== Small molecules in splenic T follicular helper cells from non-autoimmune C57BL/6 mice ==

T follicular helper (Tfh) cells are CD4 T cells in germinal centres that help B cells produce class-switched, high-affinity antibodies. These cells were sorted by flow cytometry as CD4+CD44+PD-1+PSGL-1-low cells from the spleens of healthy C57BL/6 male mice, which serve as a non-autoimmune reference for lupus-prone animals. Metabolites were extracted and measured by liquid chromatography–mass spectrometry in positive ion mode.

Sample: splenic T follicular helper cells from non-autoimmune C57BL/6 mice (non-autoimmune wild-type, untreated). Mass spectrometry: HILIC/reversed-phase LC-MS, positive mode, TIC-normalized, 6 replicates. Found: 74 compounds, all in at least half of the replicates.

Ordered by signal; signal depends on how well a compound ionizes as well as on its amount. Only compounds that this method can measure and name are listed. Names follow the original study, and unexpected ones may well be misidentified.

Leucine; Proline; Phenylalanine; Glutamic acid; Isoleucine; Lysine; Aspartic acid; Choline; Arginine; Tryptophan; Serine; 2-Methylglutaric acid; Alanine or Sarcosine; Histidine; Ornithine; Pyroglutamic acid; Methionine; Leu-Pro.
N-Formylkynurenine; Asparagine; Urocanic acid; Adenine; Betaine; Citrulline; Formic acid; Hexose; Tyrosine; Glycine; 2-Aminoisobutyric acid; Creatine; Methionine sulfoxide; Norleucine; Cytosine; Guanine; Mannosamine; Succinic acid.
Phenethylamine; Cystine; Glycerophosphocholine; Guanidinoacetic acid; Glu-Thr; Fucose; Carnitine; 4-Hydroxyproline; Indole-3-acetaldehyde; Carnosine; 5-Hydroxylysine; 4-Guanidinobutanoic acid; Sorbitol; Taurine; 5-Aminolevulinic acid; 3-Methylglutaric acid; Stachydrine; Hydroxyproline.
Pipecolic acid; Thymine; Aminoadipic acid or N-Methylglutamic acid; Glutaric acid; Hypoxanthine; Creatinine; N-Acetylserine; Nicotinic acid; 3-Methylimidazoleacetic acid; 2-Aminoadipic acid or N-Methylglutamic acid; 2-Aminophenol; Ribulose; 3-Hydroxy-3-methylglutaric acid; TMAO; N-Acetylglycine; Octopamine; Glucose; Tryptamine.
N-Acetyl-beta-D-glucosaminylamine; 4-Aminobenzoic acid.

The profile is dominated by free amino acids such as leucine, proline, phenylalanine, glutamic acid and isoleucine, along with choline and the urea-cycle intermediates ornithine and citrulline. Sorted cells may retain small amounts of sorting buffer.